1-Pyrroline-2-carboxylic acid

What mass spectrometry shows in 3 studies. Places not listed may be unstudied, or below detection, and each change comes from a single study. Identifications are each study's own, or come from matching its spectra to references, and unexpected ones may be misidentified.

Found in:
• liver (Mus musculus); 1 study
• kidney (Mus musculus); 1 study
• right atrium (Rattus norvegicus); 1 study